Effect of streptomycin on anionic metabolites in mouse cecal contents

C57BL/6 mice were given streptomycin or left untreated, and cecal contents were collected. Streptomycin, an aminoglycoside antibiotic given by mouth, depletes much of the gut bacterial community, which normally ferments diet-derived nutrients in the cecum. Loss of this community is what allows Salmonella to colonize, and the study links this to nutrients such as amino acids that the microbiota normally uses up.

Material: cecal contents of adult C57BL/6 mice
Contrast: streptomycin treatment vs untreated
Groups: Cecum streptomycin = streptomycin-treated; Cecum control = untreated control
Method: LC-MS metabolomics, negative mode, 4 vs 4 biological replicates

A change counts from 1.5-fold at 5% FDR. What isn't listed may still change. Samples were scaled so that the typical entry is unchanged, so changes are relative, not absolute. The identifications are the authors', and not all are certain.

Of 49 compounds compared, 22 were higher and 11 lower in “Cecum streptomycin” than in “Cecum control”.

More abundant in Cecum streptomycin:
Gluconic acid: 43x, 4/4 agree, q=8e-09; Malonic acid: 19x, 4/4 agree, q=4e-08; N-Acetylmethionine: 5x, 4/4 agree, q=1e-05; Isethionic acid: 4.8x, 4/4 agree, q=0.0004; 5-Oxoproline: 4.4x, 4/4 agree, q=0.0002; cis-Aconitic acid: 4.4x, 4/4 agree, q=3e-05; 2-Hydroxy-4-methylpentanoic acid: 3.6x, 4/4 agree, q=0.0008; Lactic acid: 2.3x, 4/4 agree, q=0.02; Methyl sulfate: 1.9x, 4/4 agree, q=0.03.

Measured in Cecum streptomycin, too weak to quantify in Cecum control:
Glucuronic acid: 4/4 replicates; Quinic acid: 4/4 replicates; Glucaric acid: 4/4 replicates; Threonic acid: 4/4 replicates; Shikimic acid: 4/4 replicates; Mucic acid: 4/4 replicates; S-Sulfocysteine: 4/4 replicates; Orotic acid: 4/4 replicates; Digalacturonic acid: 4/4 replicates; Allantoic acid: 4/4 replicates; Isocitric acid: 4/4 replicates; Hippuric acid: 4/4 replicates; N-Acetylleucine: 4/4 replicates.

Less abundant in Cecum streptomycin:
AMP: 23x, 2/2 agree, q=1e-06; 3-(4-Hydroxyphenyl)propionic acid: 22x, 2/2 agree, q=1e-06; Glycerol 3-phosphate: 8x, 2/2 agree, q=0.0008; N-Acetylglutamic acid: 7.2x, 4/4 agree, q=0.0001; Succinic acid: 6.5x, 4/4 agree, q=2e-05; 2-Hydroxyglutaric acid: 4.7x, 4/4 agree, q=1e-05; Malic acid: 4.3x, 4/4 agree, q=6e-05; Sebacic acid: 4x, 2/2 agree, q=0.0003; N-Acetylaspartic acid: 4x, 4/4 agree, q=0.002; Glutaric acid: 3x, 4/4 agree, q=0.0001; 2-Isopropylmalic acid: 2.1x, 2/2 agree, q=0.03.

Sugar acids from the diet, including gluconic acid (about 43-fold higher), glucuronic, glucaric, mucic and digalacturonic acid, accumulate after streptomycin, consistent with fewer bacteria to ferment them. Bacterial products fall, notably 3-(4-hydroxyphenyl)propionic acid, made from tyrosine by gut bacteria, and succinic acid.